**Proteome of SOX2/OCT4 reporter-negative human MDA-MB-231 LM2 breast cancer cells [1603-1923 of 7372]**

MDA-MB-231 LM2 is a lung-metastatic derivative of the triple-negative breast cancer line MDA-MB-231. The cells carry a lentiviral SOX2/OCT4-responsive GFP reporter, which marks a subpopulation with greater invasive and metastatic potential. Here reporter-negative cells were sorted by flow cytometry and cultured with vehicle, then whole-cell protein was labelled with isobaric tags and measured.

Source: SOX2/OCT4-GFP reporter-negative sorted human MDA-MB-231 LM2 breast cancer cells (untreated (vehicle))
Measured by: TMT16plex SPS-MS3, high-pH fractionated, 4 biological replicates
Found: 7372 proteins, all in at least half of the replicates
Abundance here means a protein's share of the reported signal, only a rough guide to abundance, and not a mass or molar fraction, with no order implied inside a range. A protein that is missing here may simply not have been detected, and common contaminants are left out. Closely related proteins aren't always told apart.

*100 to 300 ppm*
A0A384ME37 (Epididymis secretory sperm binding protein); A0A384N6A4 (Epididymis secretory sperm binding protein); A0A384P5K2 (Epididymis secretory sperm binding protein); A0A3B3ISV5 (Leucine-rich repeat-containing protein 57); ABCF3; ABHD14A-ACY1; ACAT1; ACOX1; ACSL1; ACTR1A; ADAM10; ADD1; AFAP1; AGRN; AIMP1; AIMP2; AK1; ALDH16A1; ALDH18A1; ALDH3A2; ALKBH5; APAF1; APBB2; APIP; APMAP; APPL1.
ARF6; ARFGAP2; ARFIP1; ARHGAP1; ARHGAP21; ARHGAP31; ARHGAP45; ARHGEF18; ARHGEF7; ARL2; ARMT1; ASAP1; ATP5C1; ATP6V0A2; ATP6V1B2; ATP6V1E1; AXL; BAG2; BCAR1; BCAS2; BCCIP; BIN1; BMP2K; BRIX1; BUD31; CALB2.
CANT1; CAPG; CARM1; CCDC132; CCDC47; CD3EAP; CDC16; CDCA2; CDK5RAP2; CDKAL1; CELF1; CHAF1A; CHORDC1; CHTF18; CLGN; CLINT1; CLIP2; CMSS1; COG3; COPS5; CPNE1; CPNE3; CPOX; CRK; CRYZL1; CSK.
CTCF; CTSB; CTTNBP2NL; CWF19L1; CYLD; DAG1; DCUN1D1; DDX49; DDX6; DENND10; DENND4C; DERA; DFFA; DHPS; DIS3L2; DLG1; DNAJB14; DNAJC10; DNAJC2; DNAJC9; DTYMK; DUS3L; DYNC1LI2; EIF2B1; ELMO2; ELMSAN1.
EML4; EPHB2; ESYT2; EXOC2; EXOSC9; FABP5; FAF2; FAM91A1; FAM98B; FANCD2; FBXL18; FGFR2; FNDC3B; FTO; FUT8; G3BP2; GABPA; GATAD2A; GEMIN4; GGCT; GLMN; GLUD1; GMPR2; GNAI2; GOLGA5; GPKOW.
GPS1; GRB2; GTF2F2; GTF2H1; H6PD; hCG_18987; HM13; HMGN2; HNRNPLL; HSDL2; IFIT1; IQSEC2; IRF2BP1; JUP; KHDRBS1; KIDINS220; KIF2A; KIN; KRAS; KRR1; KRT7; LACTB; LARP7; LGALS8; LMCD1; LSM14B.
MAGEB2; MAP7D3; MAPK14; MAPKAPK3; MASTL; MAT2B; MCAM; MCM3AP; MED1; MET; METTL13; MINDY3; MINPP1; MIS18BP1; MLKL; MMS22L; MOGS; MORF4L1; MPHOSPH10; MSI2; MST4; MTA1; MTCL2; MTHFD1L; MTMR1; MVK.
MYL6; NAV1; NCDN; NEDD8-MDP1; NELFA; NELFCD; NFKB1; NFKB2; NIFK; NME7; NOP14; NOTCH2; NSDHL; NSFL1C; NSMCE3; NUDCD3; NUP85; NVL; ORC3; OXR1; P3H1; PAF1; PALS2; PARN; PCYOX1; PDLIM1.
PDPK1; PHAX; PHKB; PI4KA; PLOD3; PLRG1; PNPLA6; POLD3; POLR1B; POLR1E; POR; PPME1; PPP1R9B; PRDX5; PRKAA1; PRPF38A; PSMB4; PSMD4; PSPC1; PTGES3; PURA; QNG1; QSER1; QSOX2; RAB5C; RALY.
RANBP1; RBM12B; RBM19; RBM27; RIN1; RNASEH2B; RNF214; RPL13; RPL18; RPS16; RPS7; RPS8; RRP1; RTCA; SAP18; SEC13; SERPINB1; SERPINB9; SERPINE1; SF1; SH3BP4; SHTN1; SLC16A3; SLC4A7; SMC6; SNRPD2.
SPANXB1; SPDL1; SREK1; SRI; SRPK2; SRPRB; SRRM1; SRSF1; STAG1; STAMBP; STIM1; STK39; STXBP4; SUN2; TAOK1; TAOK3; TBC1D4; TBC1D5; TBK1; TDRD7; TGFBR2; THUMPD1; TIMELESS; TIMM44; TMTC3; TMX1.
TOR1AIP2; TRAF1; TRIM24; TRMT1L; TTI1; TUBGCP3; TXLNG; TXNDC9; U2AF1; UBA5; UBE2N; UBQLN1; UBR7; USP11; UTP4; VAC14; VAT1; VIPAS39; VPS26A; WFS1; WRNIP1; WTAP; YES1; ZC2HC1A; ZC3H13; ZC3H14.
ZC3H7A; ZC3H7B; ZCCHC8; ZMYM3; ZNF217; ZNF592; ZNF800; ZW10; ZYX.